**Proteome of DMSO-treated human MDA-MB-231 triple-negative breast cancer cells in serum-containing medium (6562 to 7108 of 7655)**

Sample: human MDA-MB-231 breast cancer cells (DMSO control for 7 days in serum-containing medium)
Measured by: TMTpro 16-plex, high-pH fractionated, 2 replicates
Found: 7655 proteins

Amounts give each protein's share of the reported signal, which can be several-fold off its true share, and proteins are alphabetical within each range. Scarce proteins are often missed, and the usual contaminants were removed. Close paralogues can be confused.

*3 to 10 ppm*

| symbol | protein name |
| --- | --- |
| ABCB6 | ATP-binding cassette sub-family B member 6 |
| ABCG2 | Broad substrate specificity ATP-binding cassette transporter ABCG2 |
| ABHD4 | (Lyso)-N-acylphosphatidylethanolamine lipase |
| ABHD5 | 1-acylglycerol-3-phosphate O-acyltransferase ABHD5 |
| ABTB1 | Ankyrin repeat and BTB/POZ domain-containing protein 1 |
| ACVR1 | Activin receptor type-1 |
| ADARB1 | Double-stranded RNA-specific editase 1 |
| ADGRG1 | Adhesion G-protein coupled receptor G1 |
| ADM | Pro-adrenomedullin |
| AFAP1L1 | Actin filament-associated protein 1-like 1 |
| AGAP1 | Arf-GAP with GTPase, ANK repeat and PH domain-containing protein 1 |
| AGO3 | Protein argonaute-3 |
| AIRIM | AFG2-interacting ribosome maturation factor |
| ALDH3A1 | Aldehyde dehydrogenase, dimeric NADP-preferring |
| ALG12 | Dol-P-Man:Man(7)GlcNAc(2)-PP-Dol alpha-1,6-mannosyltransferase |
| ALG3 | Dol-P-Man:Man(5)GlcNAc(2)-PP-Dol alpha-1,3-mannosyltransferase |
| ALKBH4 | Alpha-ketoglutarate-dependent dioxygenase alkB homolog 4 |
| ALKBH7 | Alpha-ketoglutarate-dependent dioxygenase alkB homolog 7, mitochondrial |
| ALKBH8 | tRNA (carboxymethyluridine(34)-5-O)-methyltransferase ALKBH8 |
| ALS2CL | ALS2 C-terminal-like protein |
| AMMECR1L | AMMECR1-like protein |
| AMZ2 | Archaemetzincin-2 |
| ANAPC11 | Anaphase-promoting complex subunit 11 |
| ANAPC13 | Anaphase-promoting complex subunit 13 |
| ANKRD13C | Ankyrin repeat domain-containing protein 13C |
| ANKRD39 | Ankyrin repeat domain-containing protein 39 |
| ANKRD46 | Ankyrin repeat domain-containing protein 46 |
| ANKRD54 | Ankyrin repeat domain-containing protein 54 |
| ANO8 | Anoctamin-8 |
| AP1S3 | AP-1 complex subunit sigma-3 |
| AP4M1 | AP-4 complex subunit mu-1 |
| APLF | Aprataxin and PNK-like factor |
| APOL3 | Apolipoprotein L3 |
| APPBP2 | Amyloid protein-binding protein 2 |
| ARHGAP28 | Rho GTPase-activating protein 28 |
| ARHGEF3 | Rho guanine nucleotide exchange factor 3 |
| ARL14EP | ARL14 effector protein |
| ARRDC1 | Arrestin domain-containing protein 1 |
| ARRDC3 | Arrestin domain-containing protein 3 |
| ASB1 | Ankyrin repeat and SOCS box protein 1 |
| ASNSD1 | Asparagine synthetase domain-containing protein 1 |
| ASTE1 | Single-strand DNA endonuclease ASTE1 |
| ATG4A | Cysteine protease ATG4A |
| ATG4C | Cysteine protease ATG4C |
| ATP11A | Phospholipid-transporting ATPase IH |
| ATXN1 | Ataxin-1 |
| ATXN1L | Ataxin-1-like |
| B3GALNT1 | UDP-GalNAc:beta-1,3-N-acetylgalactosaminyltransferase 1 |
| B3GALT5 | Beta-1,3-galactosyltransferase 5 |
| B4GAT1 | Beta-1,4-glucuronyltransferase 1 |
| BCKDK | Branched-chain alpha-ketoacid dehydrogenase kinase |
| BCL7A | B-cell CLL/lymphoma 7 protein family member A |
| BCL7C | B-cell CLL/lymphoma 7 protein family member C |
| BICD1 | Protein bicaudal D homolog 1 |
| BMPR2 | Bone morphogenetic protein receptor type-2 |
| BNIP3 | BCL2/adenovirus E1B 19 kDa protein-interacting protein 3 |
| BPGM | Bisphosphoglycerate mutase |
| BRCA2 | Breast cancer type 2 susceptibility protein |
| BRPF3 | Bromodomain and PHD finger-containing protein 3 |
| BRWD1 | Bromodomain and WD repeat-containing protein 1 |
| BRWD3 | Bromodomain and WD repeat-containing protein 3 |
| BTD | Biotinidase |
| BTRC | F-box/WD repeat-containing protein 1A |
| C19orf12 | Protein C19orf12 |
| C19orf25 | UPF0449 protein C19orf25 |
| C19orf47 | Uncharacterized protein C19orf47 |
| C1orf174 | UPF0688 protein C1orf174 |
| C2CD3 | C2 domain-containing protein 3 |
| C4orf33 | UPF0462 protein C4orf33 |
| C9orf72 | Guanine nucleotide exchange factor C9orf72 |
| CABLES2 | CDK5 and ABL1 enzyme substrate 2 |
| CAMK1D | Calcium/calmodulin-dependent protein kinase type 1D |
| CAMKK1 | Calcium/calmodulin-dependent protein kinase kinase 1 |
| CAMLG | Guided entry of tail-anchored proteins factor CAMLG |
| CASP1 | Caspase-1 |
| CASP10 | Caspase-10 |
| CBX6 | Chromobox protein homolog 6 |
| CCDC126 | Coiled-coil domain-containing protein 126 |
| CCHCR1 | Coiled-coil alpha-helical rod protein 1 |
| CCNC | Cyclin-C |
| CCND2 | G1/S-specific cyclin-D2 |
| CCND3 | G1/S-specific cyclin-D3 |
| CCNL2 | Cyclin-L2 |
| CCP110 | Centriolar coiled-coil protein of 110 kDa |
| CCRL2 | C-C chemokine receptor-like 2 |
| CD22 | B-cell receptor CD22 |
| CD33 | Myeloid cell surface antigen CD33 |
| CDK11A | Cyclin-dependent kinase 11A |
| CDK19 | Cyclin-dependent kinase 19 |
| CEP152 | Centrosomal protein of 152 kDa |
| CERCAM | Inactive glycosyltransferase 25 family member 3 |
| CHST3 | Carbohydrate sulfotransferase 3 |
| CLCN6 | H(+)/Cl(-) exchange transporter 6 |
| CLDN1 | Claudin-1 |
| CLTCL1 | Clathrin heavy chain 2 |
| CMTM7 | CKLF-like MARVEL transmembrane domain-containing protein 7 |
| CNKSR3 | Connector enhancer of kinase suppressor of ras 3 |
| CNNM4 | Metal transporter CNNM4 |
| CNOT8 | CCR4-NOT transcription complex subunit 8 |
| COA5 | Cytochrome c oxidase assembly factor 5 |
| COL18A1 | Collagen alpha-1(XVIII) chain |
| COP1 | E3 ubiquitin-protein ligase COP1 |
| COX18 | Cytochrome c oxidase assembly protein COX18, mitochondrial |
| COX20 | Cytochrome c oxidase assembly protein COX20, mitochondrial |
| CPEB2 | Cytoplasmic polyadenylation element-binding protein 2 |
| CPTP | Ceramide-1-phosphate transfer protein |
| CREB1 | Cyclic AMP-responsive element-binding protein 1 |
| CSNK1G3 | Casein kinase I isoform gamma-3 |
| CYB561A3 | Lysosomal membrane ascorbate-dependent ferrireductase CYB561A3 |
| CYBC1 | Cytochrome b-245 chaperone 1 |
| CYFIP2 | Cytoplasmic FMR1-interacting protein 2 |
| CYP1B1 | Cytochrome P450 1B1 |
| CYTH1 | Cytohesin-1 |
| CYTH2 | Cytohesin-2 |
| CYTH3 | Cytohesin-3 |
| DCAF10 | DDB1- and CUL4-associated factor 10 |
| DCAF5 | DDB1- and CUL4-associated factor 5 |
| DCP1B | mRNA-decapping enzyme 1B |
| DENND3 | DENN domain-containing protein 3 |
| DENND4A | C-myc promoter-binding protein |
| DHRS13 | Dehydrogenase/reductase SDR family member 13 |
| DHRS4L1 | Putative dehydrogenase/reductase SDR family member 4-like 1 |
| DIPK1A | Divergent protein kinase domain 1A |
| DMD | Dystrophin |
| DNAAF2 | Protein kintoun |
| DNAAF9 | Dynein axonemal assembly factor 9 |
| DNAJB2 | DnaJ homolog subfamily B member 2 |
| DNASE1L1 | Deoxyribonuclease-1-like 1 |
| DNLZ | DNL-type zinc finger protein |
| DPF3 | Zinc finger protein DPF3 |
| DSTYK | Dual serine/threonine and tyrosine protein kinase |
| DVL1P1 | Putative segment polarity protein dishevelled homolog DVL1P1 |
| DYNLT3 | Dynein light chain Tctex-type 3 |
| DYRK1A | Dual specificity tyrosine-phosphorylation-regulated kinase 1A |
| E2F3 | Transcription factor E2F3 |
| EBAG9 | Receptor-binding cancer antigen expressed on SiSo cells |
| EEF2K | Eukaryotic elongation factor 2 kinase |
| EEIG2 | EEIG family member 2 |
| EIF1 | Eukaryotic translation initiation factor 1 |
| EIF2AK3 | Eukaryotic translation initiation factor 2-alpha kinase 3 |
| ELF2 | ETS-related transcription factor Elf-2 |
| ELK3 | ETS domain-containing protein Elk-3 |
| ELP5 | Elongator complex protein 5 |
| EMC9 | ER membrane protein complex subunit 9 |
| EPB41L3 | Band 4.1-like protein 3 |
| EPC1 | Enhancer of polycomb homolog 1 |
| EPHB4 | Ephrin type-B receptor 4 |
| EPPK1 | Epiplakin |
| ERCC8 | DNA excision repair protein ERCC-8 |
| EREG | Proepiregulin |
| ERO1B | ERO1-like protein beta |
| ETV6 | Transcription factor ETV6 |
| EVA1A | Protein eva-1 homolog A |
| F2R | Proteinase-activated receptor 1 |
| FAM169A | Soluble lamin-associated protein of 75 kDa |
| FAM200C | Protein FAM200C |
| FAM241B | Protein FAM241B |
| FARP2 | FERM, ARHGEF and pleckstrin domain-containing protein 2 |
| FBXL4 | F-box/LRR-repeat protein 4 |
| FBXO45 | F-box/SPRY domain-containing protein 1 |
| FBXW5 | F-box/WD repeat-containing protein 5 |
| FCGRT | IgG receptor FcRn large subunit p51 |
| FDX2 | Ferredoxin-2, mitochondrial |
| FERRY3 | Ferry endosomal RAB5 effector complex subunit 3 |
| FEZ2 | Fasciculation and elongation protein zeta-2 |
| FGFR1OP2 | FGFR1 oncogene partner 2 |
| FHIP2B | FHF complex subunit HOOK-interacting protein 2B |
| FKRP | Ribitol 5-phosphate transferase FKRP |
| FMC1 | Protein FMC1 homolog |
| FOLR1 | Folate receptor alpha |
| FRS2 | Fibroblast growth factor receptor substrate 2 |
| FZR1 | Fizzy-related protein homolog |
| GAB1 | GRB2-associated-binding protein 1 |
| GAS2L3 | GAS2-like protein 3 |
| GBP4 | Guanylate-binding protein 4 |
| GDPGP1 | GDP-D-glucose phosphorylase 1 |
| GFAP | Glial fibrillary acidic protein |
| GGT5 | Glutathione hydrolase 5 proenzyme |
| GIGYF1 | GRB10-interacting GYF protein 1 |
| GLIPR2 | Golgi-associated plant pathogenesis-related protein 1 |
| GNA12 | Guanine nucleotide-binding protein subunit alpha-12 |
| GNB5 | Guanine nucleotide-binding protein subunit beta-5 |
| GNPTAB | N-acetylglucosamine-1-phosphotransferase subunits alpha/beta |
| GNPTG | N-acetylglucosamine-1-phosphotransferase subunit gamma |
| GPAM | Glycerol-3-phosphate acyltransferase 1, mitochondrial |
| GPC1 | Glypican-1 |
| GPN2 | GPN-loop GTPase 2 |
| GPSM1 | G-protein-signaling modulator 1 |
| GPSM3 | G-protein-signaling modulator 3 |
| GRK6 | G protein-coupled receptor kinase 6 |
| GSE1 | Genetic suppressor element 1 |
| GTPBP6 | Putative GTP-binding protein 6 |
| GTPBP8 | GTP-binding protein 8 |
| H2BC14 | Histone H2B type 1-M |
| HERPUD1 | Homocysteine-responsive endoplasmic reticulum-resident ubiquitin-like domain member 1 protein |
| HLA-DPA1 | HLA class II histocompatibility antigen, DP alpha 1 chain |
| HLA-E | HLA class I histocompatibility antigen, alpha chain E |
| HROB | Homologous recombination OB-fold protein |
| HSP90B2P | Putative endoplasmin-like protein |
| HSPA12A | Heat shock 70 kDa protein 12A |
| HSPA6 | Heat shock 70 kDa protein 6 |
| ICAM5 | Intercellular adhesion molecule 5 |
| IDS | Iduronate 2-sulfatase |
| IFIH1 | Interferon-induced helicase C domain-containing protein 1 |
| IFNAR1 | Interferon alpha/beta receptor 1 |
| IFT57 | Intraflagellar transport protein 57 homolog |
| IGF1R | Insulin-like growth factor 1 receptor |
| IL10RB | Interleukin-10 receptor subunit beta |
| IL27RA | Interleukin-27 receptor subunit alpha |
| ING3 | Inhibitor of growth protein 3 |
| ING5 | Inhibitor of growth protein 5 |
| IRF2 | Interferon regulatory factor 2 |
| IRF9 | Interferon regulatory factor 9 |
| ITFG1 | T-cell immunomodulatory protein |
| JARID2 | Protein Jumonji |
| JOSD1 | Josephin-1 |
| KAZN | Kazrin |
| KBTBD2 | Kelch repeat and BTB domain-containing protein 2 |
| KBTBD6 | Kelch repeat and BTB domain-containing protein 6 |
| KDM6A | Lysine-specific demethylase 6A |
| KIF18B | Kinesin-like protein KIF18B |
| KLF12 | Krueppel-like factor 12 |
| KLHL18 | Kelch-like protein 18 |
| KLHL29 | Kelch-like protein 29 |
| KLHL7 | Kelch-like protein 7 |
| KPNA5 | Importin subunit alpha-6 |
| KRIT1 | Krev interaction trapped protein 1 |
| KSR1 | Kinase suppressor of Ras 1 |
| KYAT1 | Kynurenine--oxoglutarate transaminase 1 |
| L3MBTL3 | Lethal(3)malignant brain tumor-like protein 3 |
| LACC1 | Purine nucleoside phosphorylase LACC1 |
| LARP1B | La-related protein 1B |
| LCMT2 | tRNA wybutosine-synthesizing protein 4 |
| LCOR | Ligand-dependent corepressor |
| LETMD1 | LETM1 domain-containing protein 1 |
| LGALS9C | Galectin-9C |
| LGALSL | Galectin-related protein |
| LIAS | Lipoyl synthase, mitochondrial |
| LIFR | Leukemia inhibitory factor receptor |
| LIN9 | Protein lin-9 homolog |
| LMBRD1 | Lysosomal cobalamin transport escort protein LMBD1 |
| LMTK2 | Serine/threonine-protein kinase LMTK2 |
| LOXL4 | Lysyl oxidase homolog 4 |
| LRP6 | Low-density lipoprotein receptor-related protein 6 |
| LRRC14 | Leucine-rich repeat-containing protein 14 |
| MACROH2A2 | Core histone macro-H2A.2 |
| MAGED1 | Melanoma-associated antigen D1 |
| MANEAL | Glycoprotein endo-alpha-1,2-mannosidase-like protein |
| MAP3K11 | Mitogen-activated protein kinase kinase kinase 11 |
| MAP3K2 | Mitogen-activated protein kinase kinase kinase 2 |
| MAP3K5 | Mitogen-activated protein kinase kinase kinase 5 |
| MAP3K6 | Mitogen-activated protein kinase kinase kinase 6 |
| MAPK13 | Mitogen-activated protein kinase 13 |
| MAPK8IP3 | C-Jun-amino-terminal kinase-interacting protein 3 |
| MARCHF7 | E3 ubiquitin-protein ligase MARCHF7 |
| MAST3 | Microtubule-associated serine/threonine-protein kinase 3 |
| MCRIP2 | MAPK regulated corepressor interacting protein 2 |
| MED7 | Mediator of RNA polymerase II transcription subunit 7 |
| METTL1 | tRNA (guanine-N(7)-)-methyltransferase |
| METTL15 | 12S rRNA N(4)-cytidine methyltransferase METTL15 |
| METTL8 | tRNA N(3)-cytidine methyltransferase METTL8, mitochondrial |
| MID1IP1 | Mid1-interacting protein 1 |
| MIGA1 | Mitoguardin 1 |
| MILR1 | Allergin-1 |
| MND1 | Meiotic nuclear division protein 1 homolog |
| MNT | Max-binding protein MNT |
| MOCS1 | Molybdenum cofactor biosynthesis protein 1 |
| MON1A | Vacuolar fusion protein MON1 homolog A |
| MPV17L2 | Mpv17-like protein 2 |
| MSLN | Mesothelin |
| MST1R | Macrophage-stimulating protein receptor |
| MT-ND2 | NADH-ubiquinone oxidoreductase chain 2 |
| MT-ND4 | NADH-ubiquinone oxidoreductase chain 4 |
| MT1E | Metallothionein-1E |
| MTF2 | Metal-response element-binding transcription factor 2 |
| MTHFR | Methylenetetrahydrofolate reductase (NADPH) |
| MTRFR | Mitochondrial translation release factor in rescue |
| MXRA8 | Matrix remodeling-associated protein 8 |
| MYH13 | Myosin-13 |
| MYH16 | Putative uncharacterized protein MYH16 |
| MZT2B | Mitotic-spindle organizing protein 2B |
| N4BP2 | NEDD4-binding protein 2 |
| NAPEPLD | N-acyl-phosphatidylethanolamine-hydrolyzing phospholipase D |
| NARF | Nuclear prelamin A recognition factor |
| NAT14 | Probable N-acetyltransferase 14 |
| NAV2 | Neuron navigator 2 |
| NCKAP5L | Nck-associated protein 5-like |
| NDOR1 | NADPH-dependent diflavin oxidoreductase 1 |
| NDUFAF5 | Arginine-hydroxylase NDUFAF5, mitochondrial |
| NEK1 | Serine/threonine-protein kinase Nek1 |
| NFE2L3 | Nuclear factor erythroid 2-related factor 3 |
| NFIX | Nuclear factor 1 X-type |
| NFKBIL1 | NF-kappa-B inhibitor-like protein 1 |
| NGFR | Tumor necrosis factor receptor superfamily member 16 |
| NHSL3 | NHS-like protein 3 |
| NIN | Ninein |
| NKIRAS2 | NF-kappa-B inhibitor-interacting Ras-like protein 2 |
| NMES1 | Normal mucosa of esophagus-specific gene 1 protein |
| NOMO1 | BOS complex subunit NOMO1 |
| NPEPL1 | Probable aminopeptidase NPEPL1 |
| NSD1 | Histone-lysine N-methyltransferase, H3 lysine-36 specific |
| NSMCE1 | Non-structural maintenance of chromosomes element 1 homolog |
| NSMCE2 | E3 SUMO-protein ligase NSE2 |
| NUAK1 | NUAK family SNF1-like kinase 1 |
| NUDT4 | Diphosphoinositol polyphosphate phosphohydrolase 2 |
| NUP210 | Nuclear pore membrane glycoprotein 210 |
| OGFOD2 | 2-oxoglutarate and iron-dependent oxygenase domain-containing protein 2 |
| OPLAH | 5-oxoprolinase |
| OSBPL6 | Oxysterol-binding protein-related protein 6 |
| OTUB2 | Ubiquitin thioesterase OTUB2 |
| PAAT | ATPase PAAT |
| PACC1 | Proton-activated chloride channel |
| PAK1 | Serine/threonine-protein kinase PAK 1 |
| PAN3 | PAN2-PAN3 deadenylation complex subunit PAN3 |
| PARP9 | Protein mono-ADP-ribosyltransferase PARP9 |
| PATJ | InaD-like protein |
| PCBD2 | Pterin-4-alpha-carbinolamine dehydratase 2 |
| PCBP4 | Poly(rC)-binding protein 4 |
| PCGF5 | Polycomb group RING finger protein 5 |
| PCYOX1L | Prenylcysteine oxidase 1-like |
| PDE4D | 3',5'-cyclic-AMP phosphodiesterase 4D |
| PDE5A | cGMP-specific 3',5'-cyclic phosphodiesterase |
| PDK1 | [Pyruvate dehydrogenase (acetyl-transferring)] kinase isozyme 1, mitochondrial |
| PDK3 | [Pyruvate dehydrogenase (acetyl-transferring)] kinase isozyme 3, mitochondrial |
| PEDS1 | Plasmanylethanolamine desaturase 1 |
| PGPEP1 | Pyroglutamyl-peptidase 1 |
| PGS1 | CDP-diacylglycerol--glycerol-3-phosphate 3-phosphatidyltransferase, mitochondrial |
| PHF12 | PHD finger protein 12 |
| PHF21A | PHD finger protein 21A |
| PHKA1 | Phosphorylase b kinase regulatory subunit alpha, skeletal muscle isoform |
| PHKG2 | Phosphorylase b kinase gamma catalytic chain, liver/testis isoform |
| PHTF2 | Protein PHTF2 |
| PHYH | Phytanoyl-CoA dioxygenase, peroxisomal |
| PI4K2B | Phosphatidylinositol 4-kinase type 2-beta |
| PIAS2 | E3 SUMO-protein ligase PIAS2 |
| PISD | Phosphatidylserine decarboxylase proenzyme, mitochondrial |
| PKN3 | Serine/threonine-protein kinase N3 |
| PLEKHF1 | Pleckstrin homology domain-containing family F member 1 |
| PLEKHM1 | Pleckstrin homology domain-containing family M member 1 |
| PLK2 | Serine/threonine-protein kinase PLK2 |
| PLPP2 | Phospholipid phosphatase 2 |
| PLXND1 | Plexin-D1 |
| PNPLA2 | Patatin-like phospholipase domain-containing protein 2 |
| POLD4 | DNA polymerase delta subunit 4 |
| PPP1R12B | Protein phosphatase 1 regulatory subunit 12B |
| PPP1R13B | Apoptosis-stimulating of p53 protein 1 |
| PPP1R16A | Protein phosphatase 1 regulatory subunit 16A |
| PPP1R9A | Neurabin-1 |
| PPP2R5B | Serine/threonine-protein phosphatase 2A 56 kDa regulatory subunit beta isoform |
| PPP3CC | Serine/threonine-protein phosphatase 2B catalytic subunit gamma isoform |
| PPTC7 | Protein phosphatase PTC7 homolog |
| PRDM10 | PR domain zinc finger protein 10 |
| PRKAA2 | 5'-AMP-activated protein kinase catalytic subunit alpha-2 |
| PRKD3 | Serine/threonine-protein kinase D3 |
| PRMT2 | Protein arginine N-methyltransferase 2 |
| PROSER1 | Proline and serine-rich protein 1 |
| PRXL2C | Peroxiredoxin-like 2C |
| PSEN2 | Presenilin-2 |
| PSTPIP2 | Proline-serine-threonine phosphatase-interacting protein 2 |
| PTP4A1 | Protein tyrosine phosphatase type IVA 1 |
| PTPRD | Receptor-type tyrosine-protein phosphatase delta |
| PTPRK | Receptor-type tyrosine-protein phosphatase kappa |
| PTPRS | Receptor-type tyrosine-protein phosphatase S |
| PTS | 6-pyruvoyl tetrahydrobiopterin synthase |
| PUSL1 | tRNA pseudouridine synthase-like 1 |
| PWWP3A | PWWP domain-containing DNA repair factor 3A |
| PYROXD1 | Pyridine nucleotide-disulfide oxidoreductase domain-containing protein 1 |
| PYURF | Protein preY, mitochondrial |
| R3HCC1L | Coiled-coil domain-containing protein R3HCC1L |
| R3HDM2 | R3H domain-containing protein 2 |
| RAB11FIP2 | Rab11 family-interacting protein 2 |
| RAB20 | Ras-related protein Rab-20 |
| RAB28 | Ras-related protein Rab-28 |
| RAB38 | Ras-related protein Rab-38 |
| RAB6C | Ras-related protein Rab-6C |
| RAC3 | Ras-related C3 botulinum toxin substrate 3 |
| RAPGEF1 | Rap guanine nucleotide exchange factor 1 |
| RASSF4 | Ras association domain-containing protein 4 |
| RBFA | Putative ribosome-binding factor A, mitochondrial |
| RBL2 | Retinoblastoma-like protein 2 |
| RBM23 | Probable RNA-binding protein 23 |
| RBM45 | RNA-binding protein 45 |
| RBMY1C | RNA-binding motif protein, Y chromosome, family 1 member C |
| RBPMS | RNA-binding protein with multiple splicing |
| RCCD1 | RCC1 domain-containing protein 1 |
| REX1BD | Required for excision 1-B domain-containing protein |
| RGS3 | Regulator of G-protein signaling 3 |
| RHOB | Rho-related GTP-binding protein RhoB |
| RHOQ | Rho-related GTP-binding protein RhoQ |
| RIC1 | Guanine nucleotide exchange factor subunit RIC1 |
| RIN2 | Ras and Rab interactor 2 |
| RIN3 | Ras and Rab interactor 3 |
| RMND5B | E3 ubiquitin-protein transferase RMND5B |
| RNF11 | RING finger protein 11 |
| RNF138 | E3 ubiquitin-protein ligase RNF138 |
| RNF170 | E3 ubiquitin-protein ligase RNF170 |
| RPS6KA2 | Ribosomal protein S6 kinase alpha-2 |
| RUSC2 | AP-4 complex accessory subunit RUSC2 |
| RWDD2B | RWD domain-containing protein 2B |
| SARDH | Sarcosine dehydrogenase, mitochondrial |
| SAT2 | Thialysine N-epsilon-acetyltransferase |
| SCIN | Scinderin |
| SDC3 | Syndecan-3 |
| SEMA3C | Semaphorin-3C |
| SENP5 | Sentrin-specific protease 5 |
| SENP8 | Sentrin-specific protease 8 |
| SEPSECS | O-phosphoseryl-tRNA(Sec) selenium transferase |
| SERAC1 | Protein SERAC1 |
| SETMAR | Histone-lysine N-methyltransferase SETMAR |
| SEZ6L2 | Seizure 6-like protein 2 |
| SGK3 | Serine/threonine-protein kinase Sgk3 |
| SGMS1 | Phosphatidylcholine:ceramide cholinephosphotransferase 1 |
| SGO1 | Shugoshin 1 |
| SH2B1 | SH2B adapter protein 1 |
| SH3BP5 | SH3 domain-binding protein 5 |
| SH3GL2 | Endophilin-A1 |
| SH3RF3 | E3 ubiquitin-protein ligase SH3RF3 |
| SHANK2 | SH3 and multiple ankyrin repeat domains protein 2 |
| SHB | SH2 domain-containing adapter protein B |
| SHQ1 | Protein SHQ1 homolog |
| SHROOM3 | Protein Shroom3 |
| SIDT2 | SID1 transmembrane family member 2 |
| SIX4 | Homeobox protein SIX4 |
| SLC12A6 | Solute carrier family 12 member 6 |
| SLC25A16 | Solute carrier family 25 member 16 |
| SLC25A30 | Kidney mitochondrial carrier protein 1 |
| SLC30A6 | Zinc transporter 6 |
| SLC38A2 | Sodium-coupled neutral amino acid symporter 2 |
| SLC7A6 | Y+L amino acid transporter 2 |
| SLC9A1 | Sodium/hydrogen exchanger 1 |
| SLIT2 | Slit homolog 2 protein |
| SMAD5 | Mothers against decapentaplegic homolog 5 |
| SMARCD3 | SWI/SNF-related matrix-associated actin-dependent regulator of chromatin subfamily D member 3 |
| SMIM20 | Small integral membrane protein 20 |
| SMPDL3B | Acid sphingomyelinase-like phosphodiesterase 3b |
| SNX21 | Sorting nexin-21 |
| SPA17 | Sperm surface protein Sp17 |
| SPATS2 | Spermatogenesis-associated serine-rich protein 2 |
| SPHK2 | Sphingosine kinase 2 |
| SPICE1 | Spindle and centriole-associated protein 1 |
| SPRED1 | Sprouty-related, EVH1 domain-containing protein 1 |
| SPTLC3 | Serine palmitoyltransferase 3 |
| SS18L2 | SS18-like protein 2 |
| SSH2 | Protein phosphatase Slingshot homolog 2 |
| ST7 | Suppressor of tumorigenicity 7 protein |
| STAP2 | Signal-transducing adaptor protein 2 |
| STIL | SCL-interrupting locus protein |
| STK17A | Serine/threonine-protein kinase 17A |
| STK38L | Serine/threonine-protein kinase 38-like |
| STX2 | Syntaxin-2 |
| SUFU | Suppressor of fused homolog |
| SUPT7L | STAGA complex 65 subunit gamma |
| SYS1 | Protein SYS1 homolog |
| SYT1 | Synaptotagmin-1 |
| TAF11 | Transcription initiation factor TFIID subunit 11 |
| TAF1C | TATA box-binding protein-associated factor RNA polymerase I subunit C |
| TAF5L | TAF5-like RNA polymerase II p300/CBP-associated factor-associated factor 65 kDa subunit 5L |
| TAF9 | Transcription initiation factor TFIID subunit 9 |
| TBC1D1 | TBC1 domain family member 1 |
| TBC1D8B | TBC1 domain family member 8B |
| TBXAS1 | Thromboxane-A synthase |
| TCP11L2 | T-complex protein 11-like protein 2 |
| TCTN3 | Tectonic-3 |
| TDG | G/T mismatch-specific thymine DNA glycosylase |
| TEAD3 | Transcriptional enhancer factor TEF-5 |
| TEDC2 | Tubulin epsilon and delta complex protein 2 |
| TENT4B | Terminal nucleotidyltransferase 4B |
| TEPSIN | AP-4 complex accessory subunit Tepsin |
| TET2 | Methylcytosine dioxygenase TET2 |
| TIMM10B | Mitochondrial import inner membrane translocase subunit Tim10 B |
| TM7SF2 | Delta(14)-sterol reductase TM7SF2 |
| TMEM104 | Transmembrane protein 104 |
| TMEM135 | Transmembrane protein 135 |
| TMEM154 | Transmembrane protein 154 |
| TMEM201 | Transmembrane protein 201 |
| TMEM248 | Transmembrane protein 248 |
| TMEM87A | Transmembrane protein 87A |
| TNIK | TRAF2 and NCK-interacting protein kinase |
| TNRC18 | Trinucleotide repeat-containing gene 18 protein |
| TPST1 | Protein-tyrosine sulfotransferase 1 |
| TRABD | TraB domain-containing protein |
| TRAF5 | TNF receptor-associated factor 5 |
| TRIM14 | Tripartite motif-containing protein 14 |
| TRIM37 | E3 ubiquitin-protein ligase TRIM37 |
| TRIM68 | E3 ubiquitin-protein ligase TRIM68 |
| TRIML2 | Probable E3 ubiquitin-protein ligase TRIML2 |
| TRMT61B | tRNA (adenine(58)-N(1))-methyltransferase, mitochondrial |
| TRNAU1AP | tRNA selenocysteine 1-associated protein 1 |
| TRPC4AP | Short transient receptor potential channel 4-associated protein |
| TRPM4 | Transient receptor potential cation channel subfamily M member 4 |
| TSC22D3 | TSC22 domain family protein 3 |
| TSPAN31 | Tetraspanin-31 |
| TTC28 | Tetratricopeptide repeat protein 28 |
| TTC33 | Tetratricopeptide repeat protein 33 |
| TUBB1 | Tubulin beta-1 chain |
| TUSC2 | Tumor suppressor candidate 2 |
| TXNDC15 | Thioredoxin domain-containing protein 15 |
| TXNRD3 | Thioredoxin reductase 3 |
| TYW1 | S-adenosyl-L-methionine-dependent tRNA 4-demethylwyosine synthase TYW1 |
| UBB | Polyubiquitin-B |
| UBE2G2 | Ubiquitin-conjugating enzyme E2 G2 |
| UBE3D | E3 ubiquitin-protein ligase E3D |
| UBIAD1 | UbiA prenyltransferase domain-containing protein 1 |
| UCK1 | Uridine-cytidine kinase 1 |
| UNC119 | Protein unc-119 homolog A |
| UPF3A | Regulator of nonsense transcripts 3A |
| UQCC4 | Ubiquinol-cytochrome c reductase complex assembly factor 4 |
| USB1 | U6 snRNA phosphodiesterase 1 |
| USP20 | Ubiquitin carboxyl-terminal hydrolase 20 |
| USP30 | Ubiquitin carboxyl-terminal hydrolase 30 |
| USP46 | Ubiquitin carboxyl-terminal hydrolase 46 |
| USP53 | Ubiquitin carboxyl-terminal hydrolase 53 |
| VAMP2 | Vesicle-associated membrane protein 2 |
| VAMP4 | Vesicle-associated membrane protein 4 |
| VMA22 | Vacuolar ATPase assembly protein VMA22 |
| VMP1 | Vacuole membrane protein 1 |
| VPS26C | Vacuolar protein sorting-associated protein 26C |
| VPS37C | Vacuolar protein sorting-associated protein 37C |
| VSTM2L | V-set and transmembrane domain-containing protein 2-like protein |
| WDR59 | GATOR2 complex protein WDR59 |
| WNK3 | Serine/threonine-protein kinase WNK3 |
| WWC3 | Protein WWC3 |
| XPA | DNA repair protein complementing XP-A cells |
| XPR1 | Solute carrier family 53 member 1 |
| XYLT2 | Xylosyltransferase 2 |
| YAF2 | YY1-associated factor 2 |
| YIF1A | Protein YIF1A |
| YY1AP1 | YY1-associated protein 1 |
| ZBTB38 | Zinc finger and BTB domain-containing protein 38 |
| ZBTB8OS | Protein archease |
| ZDHHC9 | Palmitoyltransferase ZDHHC9 |
| ZER1 | Protein zer-1 homolog |
| ZFYVE26 | Zinc finger FYVE domain-containing protein 26 |
| ZHX1 | Zinc fingers and homeoboxes protein 1 |
| ZKSCAN1 | Zinc finger protein with KRAB and SCAN domains 1 |
| ZNF276 | Zinc finger protein 276 |
| ZNF407 | Zinc finger protein 407 |
| ZNF414 | Zinc finger protein 414 |
| ZNF433 | Zinc finger protein 433 |
| ZNF444 | Zinc finger protein 444 |
| ZNF516 | Zinc finger protein 516 |
| ZNF546 | Zinc finger protein 546 |
| ZNF761 | Zinc finger protein 761 |
| ZNF813 | Zinc finger protein 813 |
| ZNHIT1 | Zinc finger HIT domain-containing protein 1 |
| ZNRF2 | E3 ubiquitin-protein ligase ZNRF2 |
| ZSCAN18 | Zinc finger and SCAN domain-containing protein 18 |